## Mlycd (Malonyl-CoA decarboxylase, mitochondrial), Rattus norvegicus

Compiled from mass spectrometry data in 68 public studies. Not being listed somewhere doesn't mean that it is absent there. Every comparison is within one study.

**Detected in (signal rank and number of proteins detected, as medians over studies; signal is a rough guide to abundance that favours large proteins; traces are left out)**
left ventricle  no. 450 of 5400 (1 study)
right ventricle  no. 420 of 3200 (2 studies, 390 to 440)
heart left ventricle  no. 470 of 3300 (4 studies, 360 to 870)
heart ventricle  no. 490 of 2100 (1 study)
right atrium  no. 820 of 5700 (1 study)
heart  no. 500 of 2100 (14 studies, middle half 450 to 640)
left atrium  no. 910 of 5600 (1 study)
kidney tubules  no. 970 of 5900 (1 study)
liver  no. 820 of 3300 (13 studies, middle half 740 to 940)
submandibular gland  no. 1000 of 4700 (1 study)
glomerulus  no. 1400 of 6200 (1 study)
lateral septum  no. 1100 of 3800 (1 study)
atrial cardiomyocytes  no. 1300 of 4400 (1 study)
kidney  no. 1200 of 4000 (6 studies, 1200 to 1700)
prostate  no. 1400 of 3900 (1 study)
primary hepatocytes  no. 1300 of 2200 (1 study)
cardiomyocytes  no. 1900 of 4700 (2 studies, 1300 to 2400)
spinal cord  no. 2100 of 5500 (4 studies, 510 to 4000)
frontal cortex  no. 2400 of 5800 (2 studies, 2000 to 2800)
skeletal muscle  no. 1900 of 3400 (1 study)
primitive heart tube  no. 2700 of 7100 (1 study)
brain  no. 2600 of 6100 (2 studies, 2500 to 2600)
neurointermediate lobe of pituitary  no. 2900 of 7400 (2 studies, 2700 to 3000)
bone marrow mesenchymal stromal cells  no. 3100 of 7300 (1 study)
cerebellar white matter  no. 2600 of 4900 (1 study)
thymus  no. 2500 of 3800 (1 study)
heart primordium  no. 3400 of 7200 (1 study)
hippocampus  no. 3500 of 6800 (4 studies, 2100 to 3700)
cerebellum molecular layer  no. 3100 of 5100 (1 study)
medial amygdala  no. 3000 of 4500 (1 study)
NR8383 cells  no. 3500 of 6000 (1 study)
lung  no. 3900 of 7600 (2 studies, 3400 to 4400)
Sertoli cells  no. 3000 of 4400 (1 study)
testis  no. 3600 of 5600 (1 study)
INS-1E cells  no. 4900 of 10000 (1 study)
cultured neuronal cells  no. 4300 of 6300 (1 study)

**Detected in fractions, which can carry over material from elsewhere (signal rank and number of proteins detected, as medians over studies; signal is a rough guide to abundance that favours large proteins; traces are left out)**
right ventricle, mitochondria  no. 550 of 2500 (1 study)
frontal cortex, synaptosomes  no. 1700 of 6700 (1 study)

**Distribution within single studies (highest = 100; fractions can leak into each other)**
right ventricle 100, left ventricle 97, right atrium 40, left atrium 29
heart 100, liver 96, kidney 50, skeletal muscle 42, down to testis 12
kidney 100, skeletal muscle 38, lung 16, testis 16

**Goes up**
angiotumoroid (tumor cells plus microvascular fragments) vs tumor cell spheroid [angiotumoroids of primary rat breast tumor cells co-cultured with adipose-derived microvascular fragments in low-attachment culture vs spheroids of primary rat breast tumor cells grown in low-attachment culture]: 2.2× (n=4)
angiotumoroid (tumor cells plus microvascular fragments) vs microvascular fragment spheroid [angiotumoroids of primary rat breast tumor cells co-cultured with adipose-derived microvascular fragments in low-attachment culture vs spheroids of rat adipose-derived microvascular fragments grown in low-attachment culture]: 1.6× (n=4)
3 days of differentiation vs undifferentiated myoblasts [membrane-enriched fraction of rat L6 myoblast cell line differentiated into myotubes]: 1.4× (n=3)
7-day myotubes vs undifferentiated myoblasts [membrane-enriched fraction of rat L6 myoblast cell line differentiated into myotubes]: 1.5× (n=3)

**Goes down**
myocardial infarction vs sham operation, 15 days after operation [heart tissue of rats]: 1.5× (n=3)
Tbx18 transduction vs GFP transduction [neonatal rat ventricular myocytes in culture]: 1.4× (n=5)

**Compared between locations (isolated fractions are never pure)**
brain vs liver [Rattus norvegicus]: 1.5× lower (n=3)
cytoplasm vs total lysate [Rattus norvegicus INS-1E cells]: 9.5× lower (n=3)
nucleus vs total lysate [Rattus norvegicus INS-1E cells]: 2.6× lower (n=3)
kidney vs lung [Rattus norvegicus]: 3.1× higher (n=8, technical repeats)
kidney vs liver [Rattus norvegicus]: 1.5× lower (n=3)
tubules vs glomeruli, after ex vivo perifusion [Rattus norvegicus]: 2.2× higher (n=3)
left atrium vs left ventricle [heart tissue of rats]: 3.2× lower (n=3)
liver vs brain [Rattus norvegicus]: 4.8× higher (n=8, technical repeats)
lung vs kidney [Rattus norvegicus]: 6× lower (n=4)
skeletal muscle vs liver, both fresh frozen [Rattus norvegicus]: 1.8× lower (n=4)
right atrium vs right ventricle [heart tissue of rats]: 2.5× lower (n=3)
leg muscle vs kidney [Rattus norvegicus]: 2.3× lower (n=4)
testis vs liver, both fresh frozen [Rattus norvegicus]: 4.6× lower (n=4)
testis vs kidney [Rattus norvegicus]: 5.6× lower (n=4)
testis vs liver [Rattus norvegicus]: 3× lower (n=3)